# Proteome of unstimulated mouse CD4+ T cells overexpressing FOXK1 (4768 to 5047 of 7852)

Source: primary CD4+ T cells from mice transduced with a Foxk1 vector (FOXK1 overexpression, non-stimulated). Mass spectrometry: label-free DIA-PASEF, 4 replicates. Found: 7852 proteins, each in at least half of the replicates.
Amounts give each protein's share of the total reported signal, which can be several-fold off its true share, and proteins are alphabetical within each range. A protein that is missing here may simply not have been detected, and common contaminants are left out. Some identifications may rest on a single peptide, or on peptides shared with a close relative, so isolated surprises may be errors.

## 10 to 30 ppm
2700097O09Rik (RIKEN cDNA 2700097O09 gene); Abcd3 (ATP-binding cassette sub-family D member 3); Abi2 (Abl interactor 2); Abraxas1 (BRCA1-A complex subunit Abraxas 1); Adap1 (ArfGAP with dual PH domains 1); Adcy7 (Adenylate cyclase type 7); Aftph (Aftiphilin); Akap9 (A kinase (PRKA) anchor protein (yotiao) 9); Akirin2 (Akirin-2); Alg3 (Dol-P-Man:Man(5)GlcNAc(2)-PP-Dol alpha-1,3-mannosyltransferase); Amdhd2 (N-acetylglucosamine-6-phosphate deacetylase); Ankmy2 (Ankyrin repeat and MYND domain-containing protein 2); Ankrd28 (Serine/threonine-protein phosphatase 6 regulatory ankyrin repeat subunit A); Aptx (Aprataxin); Arhgap31 (Rho GTPase-activating protein 31); Arhgef18 (Rho guanine nucleotide exchange factor 18); Arid4b (AT-rich interactive domain-containing protein 4B); Armh3 (Armadillo-like helical domain-containing protein 3); Atp6v0a2 (V-type proton ATPase 116 kDa subunit a 2); Atp9b (Phospholipid-transporting ATPase).
Aven (Cell death regulator Aven); B3gat3 (Galactosylgalactosylxylosylprotein 3-beta-glucuronosyltransferase 3); Becn1 (Beclin-1); Bet1 (BET1 homolog); C1galt1c1 (C1GALT1-specific chaperone 1); Cacul1 (CDK2-associated and cullin domain-containing protein 1); Cars2 (Probable cysteine--tRNA ligase, mitochondrial); Casp7 (Caspase-7); Cc2d1a (Coiled-coil and C2 domain-containing protein 1A); Ccdc61 (Centrosomal protein CCDC61); Cenpp (Centromere protein P); Cep85 (Centrosomal protein of 85 kDa); Cfap36 (Cilia- and flagella-associated protein 36); Chchd4 (Mitochondrial intermembrane space import and assembly protein 40); Chek2 (Serine/threonine-protein kinase Chk2); Chkb (Choline/ethanolamine kinase); Ciao3 (Cytosolic iron-sulfur assembly component 3); Cic (Protein capicua homolog); Cnnm3 (Metal transporter CNNM3); Cnrip1 (CB1 cannabinoid receptor-interacting protein 1).
Col4a1 (Collagen alpha-1(IV) chain); Commd6 (COMM domain-containing protein 6); Commd9 (COMM domain-containing protein 9); Coq4 (Ubiquinone biosynthesis protein COQ4 homolog, mitochondrial); Cox17 (Cytochrome c oxidase copper chaperone); Crtc1 (CREB-regulated transcription coactivator 1); Crtc3 (CREB-regulated transcription coactivator 3); Cryl1 (Lambda-crystallin homolog); Csnk1g2 (Casein kinase I isoform gamma-2); Ctbs (Di-N-acetylchitobiase); Cyb561a3 (Lysosomal membrane ascorbate-dependent ferrireductase CYB561A3); Cyfip1 (Cytoplasmic FMR1-interacting protein 1); Dennd1c (DENN domain-containing protein 1C); Desi1 (Desumoylating isopeptidase 1); Dicer1 (Endoribonuclease Dicer); Dlg3 (Disks large homolog 3); Dohh (Deoxyhypusine hydroxylase); Dpy19l1 (Protein C-mannosyl-transferase DPY19L1); DSCC1 (Sister chromatid cohesion protein DCC1); E2f3 (Transcription factor E2F3).
Eaf1 (ELL-associated factor 1); Emsy (BRCA2-interacting transcriptional repressor EMSY); Engase (Cytosolic endo-beta-N-acetylglucosaminidase); Ercc1 (DNA excision repair protein ERCC-1); Ercc2 (General transcription and DNA repair factor IIH helicase subunit XPD); F10 (Coagulation factor X); Fads2 (Acyl-CoA 6-desaturase); Fhip2a (FHF complex subunit HOOK interacting protein 2A); Fuca2 (Plasma alpha-L-fucosidase); Fxn (Frataxin, mitochondrial); Fyttd1 (UAP56-interacting factor); Ganc (Glucosidase, alpha); Gas2 (Growth arrest-specific protein 2); Gcc1 (GRIP and coiled-coil domain-containing protein 1); Gclc (Glutamate--cysteine ligase catalytic subunit); Gdpgp1 (GDP-D-glucose phosphorylase 1); Gen1 (Flap endonuclease GEN homolog 1); Gimap6 (GTPase IMAP family member 6); Gm21985 (Predicted gene 21985); Gm21992 (Predicted gene 21992).
Gnpda2 (Glucosamine-6-phosphate deaminase 2); Gon4l (GON-4-like protein); Gpn3 (GPN-loop GTPase 3); Grsf1 (G-rich sequence factor 1); Hacl1 (2-hydroxyacyl-CoA lyase 1); Hcfc2 (Host cell factor 2); Heg1 (Heart development protein with EGF-like domains 1); Hint2 (Adenosine 5'-monophosphoramidase HINT2); Hlcs (Holocarboxylase synthetase (biotin- [propriony-Coenzyme A-carboxylase (ATP-hydrolysing)] ligase)); Hltf (Helicase-like transcription factor); Hspa1b/Hspa1a (Heat shock 70 kDa protein 1B); Icam2 (Intercellular adhesion molecule 2); Ifrd2 (Interferon-related developmental regulator 2); Ikbke (Inhibitor of nuclear factor kappa-B kinase subunit epsilon); Ikzf2 (Zinc finger protein Helios); Ino80b (INO80 complex subunit B); Ino80c (INO80 complex subunit C); Inpp5k (Inositol polyphosphate 5-phosphatase K); Itfg2 (KICSTOR complex protein ITFG2); Itgb1bp1 (Integrin beta-1-binding protein 1).
Jade1 (Protein Jade-1); Junb (Transcription factor JunB); Jup (Junction plakoglobin); Kdm4a (Lysine-specific demethylase 4A); Kiaa0319l (Dyslexia-associated protein KIAA0319-like protein); Kif13b (Kinesin family member 13B); Kptn (KICSTOR complex protein kaptin); Krit1 (Krev interaction trapped protein 1); Kyat3 (Kynurenine--oxoglutarate transaminase 3); L2hgdh (L-2-hydroxyglutarate dehydrogenase, mitochondrial); Ldlr (Low-density lipoprotein receptor); Lsg1 (Large subunit GTPase 1 homolog); Man1a2 (Mannosyl-oligosaccharide 1,2-alpha-mannosidase IB); Map2k6 (Dual specificity mitogen-activated protein kinase kinase 6); Map3k2 (Mitogen-activated protein kinase kinase kinase 2); Mapk6 (Mitogen-activated protein kinase 6); Mcm8 (DNA helicase MCM8); Mcrs1 (Microspherule protein 1); Mettl5 (rRNA N(6)-adenosine-methyltransferase METTL5); Mgarp (Protein MGARP).
Mideas (Mitotic deacetylase associated SANT domain protein); Mipep (Mitochondrial intermediate peptidase); Mkln1 (Muskelin); Mkrn2 (E3 ubiquitin-protein ligase makorin-2); Mmab (Corrinoid adenosyltransferase MMAB); Mrps10 (28S ribosomal protein S10, mitochondrial); Mrtfa (Myocardin-related transcription factor A); Ms4a6b (Membrane-spanning 4-domains subfamily A member 6B); Msl1 (Male-specific lethal 1 homolog); Mtbp (Mdm2-binding protein); Mtmr12 (Myotubularin-related protein 12); Naa12 (N-terminal amino-acid N(alpha)-acetyltransferase NatA); Nadk2 (NAD kinase 2, mitochondrial); Nagk (N-acetyl-D-glucosamine kinase); Nars2 (Asparaginyl-tRNA synthetase); Nck2 (Cytoplasmic protein NCK2); Ndufa3 (NADH dehydrogenase [ubiquinone] 1 alpha subcomplex subunit 3); Ndufaf5 (Arginine-hydroxylase NDUFAF5, mitochondrial); Nedd4l (E3 ubiquitin-protein ligase NEDD4-like); Nfrkb (Nuclear factor related to kappa-B-binding protein).
Nkapd1 (NKAP domain containing 1); Nkiras2 (NF-kappa-B inhibitor-interacting Ras-like protein 2); Nme4 (Nucleoside diphosphate kinase, mitochondrial); Npat (Protein NPAT); Nqo2 (Ribosyldihydronicotinamide dehydrogenase [quinone]); Nr1h2 (Oxysterols receptor LXR-beta); Nr4a3 (Nuclear receptor subfamily 4 group A member 3); Nrde2 (Nuclear exosome regulator NRDE2); Nrp1 (Neuropilin-1); Nsun6 (tRNA (cytosine(72)-C(5))-methyltransferase NSUN6); Nufip1 (FMR1-interacting protein NUFIP1); Nupl2 (Nucleoporin like 2); Ormdl2 (ORM1-like protein 2); Osbpl11 (Oxysterol-binding protein-related protein 11); Otud7b (OTU domain-containing protein 7B); Pacsin1 (Protein kinase C and casein kinase substrate in neurons protein 1); Padi2 (Protein-arginine deiminase type-2); Pagr1a (PAXIP1-associated glutamate-rich protein 1A); Pars2 (Probable proline--tRNA ligase, mitochondrial); Pik3ap1 (Phosphoinositide 3-kinase adapter protein 1).
Pkn2 (Serine/threonine-protein kinase N2); Poll (DNA polymerase lambda); Polr3a (DNA-directed RNA polymerase subunit); Polr3f (DNA-directed RNA polymerase III subunit RPC6); Prmt9 (Protein arginine N-methyltransferase 9); Prorsd1 (Prolyl-tRNA synthetase associated domain-containing protein 1); Proser1 (Proline and serine-rich protein 1); Prxl2a (Peroxiredoxin-like 2A); Pter (N-acetyltaurine hydrolase); Ptges2 (Prostaglandin E synthase 2); Ptpre (Receptor-type tyrosine-protein phosphatase epsilon); Pus3 (tRNA pseudouridine(38/39) synthase); Pusl1 (tRNA pseudouridine synthase-like 1); Pxk (PX domain-containing protein kinase-like protein); Q3U6N9 (UPF0488 protein C8orf33 homolog); Rab28 (Ras-related protein Rab-28); Rabgef1 (Rab5 GDP/GTP exchange factor); Rabl3 (Rab-like protein 3); Rai1 (Retinoic acid-induced protein 1); Ralb (Ras-related protein Ral-B).
Rasa2 (Ras GTPase-activating protein 2); Rassf1 (Ras association (RalGDS/AF-6) domain family member 1); Rbm15b (Putative RNA-binding protein 15B); Rchy1 (RING finger and CHY zinc finger domain-containing protein 1); Rdh12 (Retinol dehydrogenase 12); Rhoh (Rho-related GTP-binding protein RhoH); Rint1 (RAD50-interacting protein 1); Rnf115 (E3 ubiquitin-protein ligase RNF115); Rnf25 (E3 ubiquitin-protein ligase RNF25); Romo1 (Reactive oxygen species modulator 1); Rp2 (Protein XRP2); Rpusd2 (Pseudouridylate synthase RPUSD2); S100pbp (S100P-binding protein); Scyl3 (Protein-associating with the carboxyl-terminal domain of ezrin); Sdhaf1 (Succinate dehydrogenase assembly factor 1, mitochondrial); Sec61g (Protein transport protein Sec61 subunit gamma); Selenow (Selenoprotein W); Septin8 (Septin-8); Setx (Probable helicase senataxin); Sidt2 (SID1 transmembrane family, member 2).
Sike1 (Suppressor of IKBKE 1); Sirt5 (NAD-dependent protein deacylase sirtuin-5, mitochondrial); Slc37a4 (Solute carrier family 37 (glucose-6-phosphate transporter), member 4); Smarcal1 (SWI/SNF-related matrix-associated actin-dependent regulator of chromatin subfamily A-like protein 1); Smg6 (Telomerase-binding protein EST1A); Smpd1 (Sphingomyelin phosphodiesterase); Snap47 (Synaptosomal-associated protein 47); Spata13 (Spermatogenesis associated 13); Spc24 (Kinetochore protein Spc24); Spin1 (Spindlin-1); Sqle (Squalene monooxygenase); St3gal1 (CMP-N-acetylneuraminate-beta-galactosamide-alpha-2,3-sialyltransferase 1); St6gal1 (Beta-galactoside alpha-2,6-sialyltransferase 1); Stam (Signal transducing adapter molecule 1); Stambp (STAM-binding protein); Stard4 (StAR-related lipid transfer (START) domain containing 4); Sugp2 (SURP and G-patch domain-containing protein 2); Svbp (Small vasohibin-binding protein); Synrg (Synergin gamma); Tbc1d22a (TBC1 domain family member 22A).
Tbc1d9b (TBC1 domain family member 9B); Tbpl1 (TATA box-binding protein-like 1); Tgs1 (Trimethylguanosine synthase); Tiam1 (Rho guanine nucleotide exchange factor TIAM1); Tlk1 (Serine/threonine-protein kinase tousled-like 1); Tmc8 (Transmembrane channel-like protein 8); Tmem101 (Transmembrane protein 101); Tmem19 (Transmembrane protein 19); Tnrc6b (Trinucleotide repeat-containing gene 6B protein); Tom1 (Target of Myb1 membrane trafficking protein); Tpmt (Thiopurine S-methyltransferase); Trappc13 (Trafficking protein particle complex subunit 13); Trappc2 (Trafficking protein particle complex subunit 2); Trappc9 (Trafficking protein particle complex subunit 9); Trbv13-2 (T cell receptor beta, variable 13-2); Trbv31 (T cell receptor beta, variable 31); Trex1 (Three-prime repair exonuclease 1); Trim21 (RING-type E3 ubiquitin transferase); Trim24 (Transcription intermediary factor 1-alpha); Trip11 (Thyroid hormone receptor interactor 11).
Trip4 (Activating signal cointegrator 1); Trmu (Mitochondrial tRNA-specific 2-thiouridylase 1); Tsen54 (tRNA-splicing endonuclease subunit Sen54); Tspan14 (Tetraspanin-14); Ttc33 (Tetratricopeptide repeat protein 33); Ttk (Dual specificity protein kinase TTK); Tubb2b (Tubulin beta-2B chain); Tvp23b (Golgi apparatus membrane protein TVP23 homolog B); Tyw1 (S-adenosyl-L-methionine-dependent tRNA 4-demethylwyosine synthase TYW1); Ube2t (Ubiquitin-conjugating enzyme E2 T); Ubl3 (Ubiquitin-like protein 3); Ubl7 (Ubiquitin-like protein 7); Ubr1 (E3 ubiquitin-protein ligase UBR1); Uimc1 (BRCA1-A complex subunit RAP80); Uqcr11 (Cytochrome b-c1 complex subunit 10); Usb1 (U6 snRNA phosphodiesterase 1); Usf2 (Upstream stimulatory factor 2); Usp1 (Ubiquitin carboxyl-terminal hydrolase 1); Vcpkmt (Protein N-lysine methyltransferase METTL21D); Vhl (von Hippel-Lindau disease tumor suppressor).
Vipas39 (Spermatogenesis-defective protein 39 homolog); Vps11 (Vacuolar protein sorting-associated protein 11 homolog); Vps13a (Intermembrane lipid transfer protein VPS13A); Washc3 (WASH complex subunit 3); Wdr91 (WD repeat-containing protein 91); Xpnpep3 (Xaa-Pro aminopeptidase 3); Yju2 (Splicing factor YJU2); Yrdc (Threonylcarbamoyl-AMP synthase); Zc3h7b (Zinc finger CCCH type containing 7B); Zdhhc13 (Palmitoyltransferase ZDHHC13); Zfp26 (Zinc finger protein 26); Zfp729a (Zinc finger protein 729a); Zfp825 (Zinc finger protein 825); Znf219 (Zinc finger protein 219); Znf24 (Zinc finger protein 24); Znf280c (Zinc finger protein 280C); Znf687 (Zinc finger protein 687); Znf740 (Zinc finger protein 740); Znf865 (Zinc finger protein 865); Znfx1 (NFX1-type zinc finger-containing protein 1).